== 1,4a-Dimethyl-9-oxo-7-propan-2-yl-3,4,10,10a-tetrahydro-2H-phenanthrene-1-carboxylic acid ==

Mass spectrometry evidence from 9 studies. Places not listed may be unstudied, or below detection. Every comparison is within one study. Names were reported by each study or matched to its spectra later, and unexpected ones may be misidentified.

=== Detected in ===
* coastal seawater (microbial community); 2 studies
* plant extract (Euphorbiaceae); 1 study
* plant tissue (Selaginella moellendorffii); 1 study
* mattress dust (microbial community); 1 study
* feces (microbial community with Mandrillus sphinx); 1 study
* feces (microbial community with Nasua nasua); 1 study
* feces (microbial community with Varecia variegata); 1 study
* sea spray aerosol (microbial community); 1 study
* built environment surfaces (microbial community); 1 study

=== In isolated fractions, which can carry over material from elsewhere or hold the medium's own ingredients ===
* coral reef seawater, dissolved organic matter (microbial community); 1 study